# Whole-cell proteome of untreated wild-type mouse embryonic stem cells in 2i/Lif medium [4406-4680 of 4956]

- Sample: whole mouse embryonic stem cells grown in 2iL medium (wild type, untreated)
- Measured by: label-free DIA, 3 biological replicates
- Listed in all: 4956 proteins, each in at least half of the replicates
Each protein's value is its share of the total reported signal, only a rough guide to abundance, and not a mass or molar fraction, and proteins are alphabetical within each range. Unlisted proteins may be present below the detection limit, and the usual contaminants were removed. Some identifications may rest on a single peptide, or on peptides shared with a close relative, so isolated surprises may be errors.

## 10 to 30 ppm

| gene name | protein id | description |
| --- | --- | --- |
| 5730507C01Rik | J3QPX0 | RIKEN cDNA 5730507C01 gene |
| Abcd1 | P48410 | ATP-binding cassette sub-family D member 1 |
| Abhd14b | Q8VCR7 | Putative protein-lysine deacylase ABHD14B |
| Abraxas2 | Q3TCJ1 | BRISC complex subunit Abraxas 2 |
| Acsf3 | Q3URE1 | Malonate--CoA ligase ACSF3, mitochondrial |
| Agap1 | Q8BXK8 | Arf-GAP with GTPase, ANK repeat and PH domain-containing protein 1 |
| Ankrd13a | Q80UP5 | Ankyrin repeat domain-containing protein 13A |
| Ap1s2 | Q9DB50 | AP-1 complex subunit sigma-2 |
| Arfgap1 | Q9EPJ9 | ADP-ribosylation factor GTPase-activating protein 1 |
| Arhgap19 | Q8BRH3 | Rho GTPase-activating protein 19 |
| Atf6b | O35451 | Cyclic AMP-dependent transcription factor ATF-6 beta |
| Aup1 | P70295 | Lipid droplet-regulating VLDL assembly factor AUP1 |
| B4galt1 | P15535 | Beta-1,4-galactosyltransferase 1 |
| Bcar1 | Q61140 | Breast cancer anti-estrogen resistance protein 1 |
| Bcl10 | Q9Z0H7 | B-cell lymphoma/leukemia 10 |
| Bltp3a | B2KF50 | Bridge-like lipid transfer protein family member 3A |
| Braf | P28028 | Serine/threonine-protein kinase B-raf |
| Brap | Q99MP8 | BRCA1-associated protein |
| Caap1 | Q8VDY9 | Caspase activity and apoptosis inhibitor 1 |
| Capza1 | P47753 | F-actin-capping protein subunit alpha-1 |
| Ccdc93 | Q7TQK5 | Coiled-coil domain-containing protein 93 |
| Ccnl2 | Q9JJA7 | Cyclin-L2 |
| Cds2 | Q99L43 | Phosphatidate cytidylyltransferase 2 |
| Cep41 | Q99NF3 | Centrosomal protein of 41 kDa |
| Cptp | Q8BS40 | Ceramide-1-phosphate transfer protein |
| Dmxl1 | Q6PNC0 | DmX-like protein 1 |
| Dnttip1 | Q99LB0 | Deoxynucleotidyltransferase terminal-interacting protein 1 |
| Echdc1 | Q9D9V3 | Ethylmalonyl-CoA decarboxylase |
| Edem3 | Q2HXL6 | ER degradation-enhancing alpha-mannosidase-like protein 3 |
| Eef2k | O08796 | Eukaryotic elongation factor 2 kinase |
| Elovl5 | Q8BHI7 | Very long chain fatty acid elongase 5 |
| Exosc1 | Q9DAA6 | Exosome complex component CSL4 |
| Fam193a | Q8CGI1 | Protein FAM193A |
| Fam210a | Q8BGY7 | Protein FAM210A |
| Fbxo38 | Q8BMI0 | F-box only protein 38 |
| Fnbp1 | Q80TY0 | Formin-binding protein 1 |
| Foxk2 | Q3UCQ1 | Forkhead box protein K2 |
| FRRS1 | Q8K385 | Ferric-chelate reductase 1 |
| Fry | E9Q8I9 | Protein furry homolog |
| Fzr1 | Q9R1K5 | Fizzy-related protein homolog |
| Gabpb2 | P81069 | GA-binding protein subunit beta-2 |
| Gba2 | Q69ZF3 | Non-lysosomal glucosylceramidase |
| Gcnt2 | Q7TPQ8 | Glucosaminyl (N-acetyl) transferase 2 (I blood group) |
| Gdf3 | Q07104 | Growth/differentiation factor 3 |
| Ggps1 | Q9WTN0 | Geranylgeranyl pyrophosphate synthase |
| Gm10324 | L7N208 |  |
| Gps2 | Q921N8 | G protein pathway suppressor 2 |
| Grik1 | A0A1B0GSI4 | Glutamate receptor |
| Gstz1 | Q9WVL0 | Maleylacetoacetate isomerase |
| Haus1 | Q8BHX1 | HAUS augmin-like complex subunit 1 |
| Hdhd2 | Q3UGR5 | Haloacid dehalogenase-like hydrolase domain-containing protein 2 |
| Hirip3 | Q8BLH7 | HIRA-interacting protein 3 |
| Hmbs | P22907 | Porphobilinogen deaminase |
| Hook2 | Q7TMK6 | Protein Hook homolog 2 |
| Hps6 | Q8BLY7 | BLOC-2 complex member HPS6 |
| Hspa13 | Q8BM72 | Heat shock 70 kDa protein 13 |
| Jak3 | Q62137 | Tyrosine-protein kinase JAK3 |
| Kifc3 | O35231 | Kinesin-like protein KIFC3 |
| Kmt2c | Q8BRH4 | Histone-lysine N-methyltransferase 2C |
| Knstrn | Q9D9Z1 | Small kinetochore-associated protein |
| Krt18 | P05784 | Keratin, type I cytoskeletal 18 |
| Leprot | O89013 | Leptin receptor gene-related protein |
| Man2b2 | O54782 | Epididymis-specific alpha-mannosidase |
| Map1b | P14873 | Microtubule-associated protein 1B |
| Mettl14 | Q3UIK4 | N(6)-adenosine-methyltransferase non-catalytic subunit METTL14 |
| Mex3b | Q69Z36 | RNA-binding protein MEX3B |
| Mief1 | Q8BGV8 | Mitochondrial dynamics protein MID51 |
| Mob2 | Q8VI63 | MOB kinase activator 2 |
| Mpzl2 | O70255 | Myelin protein zero-like protein 2 |
| Mtnd4 | P03911 | NADH-ubiquinone oxidoreductase chain 4 |
| Myd88 | P22366 | Myeloid differentiation primary response protein MyD88 |
| Naa38 | Q9D2U5 | N-alpha-acetyltransferase 38, NatC auxiliary subunit |
| Nadk | P58058 | NAD kinase |
| Naga | Q9QWR8 | Alpha-N-acetylgalactosaminidase |
| Nckap1l | Q8K1X4 | Nck-associated protein 1-like |
| Ncoa6 | A2AQN0 | Nuclear receptor coactivator 6 |
| Ndrg3 | Q9QYF9 | Protein NDRG3 |
| Ndufs6 | P52503 | NADH dehydrogenase [ubiquinone] iron-sulfur protein 6, mitochondrial |
| Ninl | Q6ZQ12 | Ninein-like protein |
| Nop10 | Q9CQS2 | H/ACA ribonucleoprotein complex subunit 3 |
| Ntmt1 | Q8R2U4 | N-terminal Xaa-Pro-Lys N-methyltransferase 1 |
| Nubpl | Q9CWD8 | Iron-sulfur cluster transfer protein NUBPL |
| Nudt1 | P53368 | Oxidized purine nucleoside triphosphate hydrolase |
| Nudt19 | P11930 | Acyl-coenzyme A diphosphatase NUDT19 |
| Oxsm | Q9D404 | 3-oxoacyl-[acyl-carrier-protein] synthase, mitochondrial |
| Parvb | Q9ES46 | Beta-parvin |
| Pigo | Q9JJI6 | GPI ethanolamine phosphate transferase 3, catalytic subunit |
| Pikfyve | Q9Z1T6 | 1-phosphatidylinositol 3-phosphate 5-kinase |
| Pinx1 | Q9CZX5 | PIN2/TERF1-interacting telomerase inhibitor 1 |
| Pip5k1c | O70161 | Phosphatidylinositol 4-phosphate 5-kinase type-1 gamma |
| Plcd1 | Q8R3B1 | 1-phosphatidylinositol 4,5-bisphosphate phosphodiesterase delta-1 |
| Pmf1 | Q9CPV5 | Polyamine-modulated factor 1 |
| Pou2f3 | P31362 | POU domain, class 2, transcription factor 3 |
| Ppp1r21 | Q3TDD9 | Protein phosphatase 1 regulatory subunit 21 |
| Proser1 | Q5PRE5 | Proline and serine-rich protein 1 |
| Pstk | Q8BP74 | L-seryl-tRNA(Sec) kinase |
| Pwwp2a | Q69Z61 | PWWP domain-containing protein 2A |
| Rab12 | P35283 | Ras-related protein Rab-12 |
| Rabl6 | Q5U3K5 | Rab-like protein 6 |
| Ralgps2 | Q9ERD6 | Ras-specific guanine nucleotide-releasing factor RalGPS2 |
| Rc3h1 | Q4VGL6 | Roquin-1 |
| Rcor1 | Q8CFE3 | REST corepressor 1 |
| Rere | Q80TZ9 | Arginine-glutamic acid dipeptide repeats protein |
| Rfwd3 | Q8CIK8 | E3 ubiquitin-protein ligase RFWD3 |
| Ric1 | Q69ZJ7 | Guanine nucleotide exchange factor subunit RIC1 |
| Rnf216 | P58283 | E3 ubiquitin-protein ligase RNF216 |
| Rpp40 | Q8R1F9 | Ribonuclease P protein subunit p40 |
| Rufy1 | Q8BIJ7 | RUN and FYVE domain-containing protein 1 |
| Sdcbp2 | Q99JZ0 | Syntenin-2 |
| Sec24d | Q6NXL1 | SEC24 homolog D, COPII coat complex component |
| Selenoh | Q3UQA7 | Selenoprotein H |
| Serinc1 | Q9QZI8 | Serine incorporator 1 |
| Ska2 | Q9CR46 | SKA complex subunit 2 |
| Slc12a4 | Q9JIS8 | Solute carrier family 12 member 4 |
| Slc20a2 | Q80UP8 | Sodium-dependent phosphate transporter 2 |
| Sox13 | Q04891 | Transcription factor SOX-13 |
| Sox2 | P48432 | Transcription factor SOX-2 |
| Srsf2 | Q62093 | Serine/arginine-rich splicing factor 2 |
| Stard7 | Q8R1R3 | StAR-related lipid transfer protein 7, mitochondrial |
| Tacc1 | Q6Y685 | Transforming acidic coiled-coil-containing protein 1 |
| Tango2 | P54797 | Transport and Golgi organization 2 homolog |
| Tax1bp1 | Q3UKC1 | Tax1-binding protein 1 homolog |
| Tbc1d10b | Q8BHL3 | TBC1 domain family member 10B |
| Tbc1d22a | Q8R5A6 | TBC1 domain family member 22A |
| Tbk1 | Q9WUN2 | Serine/threonine-protein kinase TBK1 |
| Tbpl1 | P62340 | TATA box-binding protein-like 1 |
| Tead1 | P30051 | Transcriptional enhancer factor TEF-1 |
| Tent2 | Q91YI6 | Poly(A) RNA polymerase GLD2 |
| Tfb2m | Q3TL26 | Dimethyladenosine transferase 2, mitochondrial |
| Thap11 | Q9JJD0 | THAP domain-containing protein 11 |
| Tm7sf3 | Q9CRG1 | Transmembrane 7 superfamily member 3 |
| Tmed5 | Q9CXE7 | Transmembrane emp24 domain-containing protein 5 |
| Tnk2 | O54967 | Activated CDC42 kinase 1 |
| Trit1 | Q80UN9 | tRNA dimethylallyltransferase |
| Tti1 | Q91V83 | TELO2-interacting protein 1 homolog |
| Tusc2 | Q9WVF8 | Tumor suppressor candidate 2 |
| Uaca | Q8CGB3 | Uveal autoantigen with coiled-coil domains and ankyrin repeats |
| Ube2t | Q9CQ37 | Ubiquitin-conjugating enzyme E2 T |
| Ubn2 | Q80WC1 | Ubinuclein-2 |
| Uchl1 | Q9R0P9 | Ubiquitin carboxyl-terminal hydrolase isozyme L1 |
| Uimc1 | Q5U5Q9 | BRCA1-A complex subunit RAP80 |
| Uqcrq | Q9CQ69 | Cytochrome b-c1 complex subunit 8 |
| Usb1 | Q91W78 | U6 snRNA phosphodiesterase 1 |
| Vwa5a | Q99KC8 | von Willebrand factor A domain-containing protein 5A |
| Xlr5a | A2BI46 | X-linked lymphocyte-regulated 5A |
| Yju2b | Q9D516 | Probable splicing factor YJU2B |
| Zbtb34 | A2ATY4 | Zinc finger and BTB domain containing 34 |
| Zcchc2 | Q69ZB8 | Zinc finger CCHC domain-containing protein 2 |
| Zfp345 | A2AQA1 | Zinc finger protein 345 |
| Zfp976 | A0A087WSF4 | Zinc finger protein 976 |
| Zfp984 | A2A7A2 | Zinc finger protein 984 |
| Zmym3 | Q9JLM4 | Zinc finger MYM-type protein 3 |
| Znf687 | Q9D2D7 | Zinc finger protein 687 |

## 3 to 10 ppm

| gene name | accession | protein name |
| --- | --- | --- |
| Aar2 | Q9D2V5 | Protein AAR2 homolog |
| Acad8 | Q9D7B6 | Isobutyryl-CoA dehydrogenase, mitochondrial |
| Acadl | P51174 | Long-chain specific acyl-CoA dehydrogenase, mitochondrial |
| Actr3b | Q641P0 | Actin-related protein 3B |
| Agl | F8VPN4 | Glycogen debranching enzyme |
| Alg3 | Q8K2A8 | Dol-P-Man:Man(5)GlcNAc(2)-PP-Dol alpha-1,3-mannosyltransferase |
| Alkbh8 | Q80Y20 | tRNA (carboxymethyluridine(34)-5-O)-methyltransferase ALKBH8 |
| Amd2/Amd1 | D3Z6H8 | S-adenosylmethionine decarboxylase proenzyme 2 |
| Arhgap8 | Q9CXP4 | Rho GTPase-activating protein 8 |
| Bard1 | O70445 | BRCA1-associated RING domain protein 1 |
| Bbx | Q8VBW5 | HMG box transcription factor BBX |
| Bcs1l | Q9CZP5 | Mitochondrial chaperone BCS1 |
| Bloc1s3 | Q5U5M8 | Biogenesis of lysosome-related organelles complex 1 subunit 3 |
| Brcc3 | P46737 | Lys-63-specific deubiquitinase BRCC36 |
| Brd3 | Q8K2F0 | Bromodomain-containing protein 3 |
| Brd7 | O88665 | Bromodomain-containing protein 7 |
| Camsap2 | Q8C1B1 | Calmodulin-regulated spectrin-associated protein 2 |
| Ccdc127 | Q3TC33 | Coiled-coil domain-containing protein 127 |
| Ccnt2 | Q7TQK0 | Cyclin-T2 |
| Cep170b | Q80U49 | Centrosomal protein of 170 kDa protein B |
| Cep350 | E9Q309 | Centrosome-associated protein 350 |
| Cetn3 | O35648 | Centrin-3 |
| Cic | Q924A2 | Protein capicua homolog |
| Col15a1 | O35206 | Collagen alpha-1(XV) chain |
| Col18a1 | P39061 | Collagen alpha-1(XVIII) chain |
| Cr1l | Q64735 | Complement component receptor 1-like protein |
| Crabp1 | P62965 | Cellular retinoic acid-binding protein 1 |
| Dcaf4 | A0A1Y7VNZ0 | DDB1- and CUL4-associated factor 4 |
| Dcaf5 | Q80T85 | DDB1- and CUL4-associated factor 5 |
| Dcun1d3 | Q8K0V2 | DCN1-like protein 3 |
| Ddhd2 | Q80Y98 | Triacylglycerol hydrolase DDHD2 |
| Dennd1b | Q3U1T9 | DENN domain-containing protein 1B |
| Dgke | Q9R1C6 | Diacylglycerol kinase epsilon |
| Elof1 | P60003 | Transcription elongation factor 1 homolog |
| Elp5 | Q99L85 | Elongator complex protein 5 |
| Eml3 | Q8VC03 | Echinoderm microtubule-associated protein-like 3 |
| Ephb4 | P54761 | Ephrin type-B receptor 4 |
| Fam168a | Q8BGZ2 | Protein FAM168A |
| Fbrsl1 | A0A571BFB2 | Fibrosin-like 1 |
| Fbxo42 | Q6PDJ6 | F-box only protein 42 |
| Fhod1 | Q6P9Q4 | FH1/FH2 domain-containing protein 1 |
| Ggh | Q9Z0L8 | Gamma-glutamyl hydrolase |
| Heatr5b | Q8C547 | HEAT repeat-containing protein 5B |
| Hmbox1 | Q8BJA3 | Homeobox-containing protein 1 |
| Hsdl2 | Q2TPA8 | Hydroxysteroid dehydrogenase-like protein 2 |
| Ing4 | Q8C0D7 | Inhibitor of growth protein 4 |
| Ino80c | Q8BHA0 | INO80 complex subunit C |
| Itprid2 | Q922B9 | Protein ITPRID2 |
| Kdm5a | Q3UXZ9 | Lysine-specific demethylase 5A |
| Kifbp | Q6ZPU9 | KIF-binding protein |
| Klhl11 | Q8CE33 | Kelch-like protein 11 |
| Klhl25 | Q8R2P1 | Kelch-like protein 25 |
| Ldlrap1 | Q8C142 | Low density lipoprotein receptor adapter protein 1 |
| Lpp | Q8BFW7 | Lipoma-preferred partner homolog |
| Maf1 | Q9D0U6 | Repressor of RNA polymerase III transcription MAF1 homolog |
| Map2k2 | Q63932 | Dual specificity mitogen-activated protein kinase kinase 2 |
| Mcrs1 | Q99L90 | Microspherule protein 1 |
| Med8 | Q9D7W5 | Mediator of RNA polymerase II transcription subunit 8 |
| Mib1 | Q80SY4 | E3 ubiquitin-protein ligase MIB1 |
| Mif4gd | Q3UBZ5 | MIF4G domain-containing protein |
| Mrpl9 | Q99N94 | Large ribosomal subunit protein bL9m |
| Msh3 | P13705 | DNA mismatch repair protein Msh3 |
| Nav2 | V9GXT3 | Neuron navigator 2 |
| Ncapg2 | Q6DFV1 | Condensin-2 complex subunit G2 |
| Ncoa1 | P70365 | Nuclear receptor coactivator 1 |
| Ngrn | Q99KS2 | Neugrin |
| Nom1 | Q3UFM5 | Nucleolar MIF4G domain-containing protein 1 |
| Nos1 | Q9Z0J4 | Nitric oxide synthase 1 |
| Nucks1 | Q80XU3 | Nuclear ubiquitous casein and cyclin-dependent kinase substrate 1 |
| Phospho1 | Q8R2H9 | Phosphoethanolamine/phosphocholine phosphatase |
| Phrf1 | A6H619 | PHD and RING finger domain-containing protein 1 |
| Pip4p1 | Q3TWL2 | Type 1 phosphatidylinositol 4,5-bisphosphate 4-phosphatase |
| Pnpla2 | Q8BJ56 | Patatin-like phospholipase domain-containing protein 2 |
| Pofut1 | Q91ZW2 | GDP-fucose protein O-fucosyltransferase 1 |
| Polr2j | O08740 | DNA-directed RNA polymerase II subunit RPB11 |
| Ppef2 | O35385 | Serine/threonine-protein phosphatase with EF-hands 2 |
| Ppm1l | Q8BHN0 | Protein phosphatase 1L |
| Prelid1 | Q8R107 | PRELI domain-containing protein 1, mitochondrial |
| Prpf18 | Q8BM39 | Pre-mRNA-splicing factor 18 |
| Prr14l | E9Q7C4 | Proline rich 14-like |
| Ptprg | Q05909 | Receptor-type tyrosine-protein phosphatase gamma |
| Ptprj | Q64455 | Receptor-type tyrosine-protein phosphatase eta |
| Q3TQI7 | Q3TQI7 | Splicing factor C9orf78 homolog |
| Rex2 | A2AWF2 | Reduced expression 2 |
| Rnf187 | Q8BFX1 | E3 ubiquitin-protein ligase RNF187 |
| Rpusd4 | Q9CWX4 | Pseudouridylate synthase RPUSD4, mitochondrial |
| Rsbn1 | Q80T69 | Lysine-specific demethylase 9 |
| Rsph3a/Rsph3b | Q3UFY4 | Radial spoke head protein 3 homolog A |
| Rxrb | P28704 | Retinoic acid receptor RXR-beta |
| Septin10 | Q8C650 | Septin-10 |
| Shkbp1 | Q6P7W2 | SH3KBP1-binding protein 1 |
| Shtn1 | Q8K2Q9 | Shootin-1 |
| Sil1 | Q9EPK6 | Nucleotide exchange factor SIL1 |
| Sipa1l3 | G3X9J0 | Signal-induced proliferation-associated 1-like protein 3 |
| Slc25a15 | Q9WVD5 | Mitochondrial ornithine transporter 1 |
| Slc27a1 | Q60714 | Long-chain fatty acid transport protein 1 |
| Slc39a7 | Q31125 | Zinc transporter SLC39A7 |
| Smyd2 | Q8R5A0 | N-lysine methyltransferase SMYD2 |
| Snta1 | Q61234 | Alpha-1-syntrophin |
| Sp1 | O89090 | Transcription factor Sp1 |
| Sra1 | Q80VJ2 | Steroid receptor RNA activator 1 |
| Stx7 | O70439 | Syntaxin-7 |
| Taf1b | P97358 | TATA box-binding protein-associated factor RNA polymerase I subunit B |
| Taf4 | A0A2I3BPN6 | TATA-box binding protein associated factor 4 |
| Taf6l | Q8R2K4 | TAF6-like RNA polymerase II p300/CBP-associated factor-associated factor 65 kDa subunit 6L |
| Tamm41 | Q3TUH1 | Phosphatidate cytidylyltransferase, mitochondrial |
| Terf2 | O35144 | Telomeric repeat-binding factor 2 |
| Tfeb | Q9R210 | Transcription factor EB |
| Tlk1 | Q8C0V0 | Serine/threonine-protein kinase tousled-like 1 |
| Tmem106b | Q80X71 | Transmembrane protein 106B |
| Top3a | O70157 | DNA topoisomerase 3-alpha |
| Trim37 | Q6PCX9 | E3 ubiquitin-protein ligase TRIM37 |
| Trim8 | Q99PJ2 | E3 ubiquitin-protein ligase TRIM8 |
| Tut7 | Q5BLK4 | Terminal uridylyltransferase 7 |
| Ube4a | E9Q735 | Ubiquitin conjugation factor E4 A |
| Uhrf1 | Q8VDF2 | E3 ubiquitin-protein ligase UHRF1 |
| Uvrag | Q8K245 | UV radiation resistance-associated protein |
| Vps29 | Q9QZ88 | Vacuolar protein sorting-associated protein 29 |
| Vrk1 | Q80X41 | Serine/threonine-protein kinase VRK1 |
| Yipf4 | Q8C407 | Protein YIPF4 |
| Ythdc2 | B2RR83 | 3'-5' RNA helicase YTHDC2 |
| Zyg11a | A2BFL2 | Protein zyg-11 homolog A |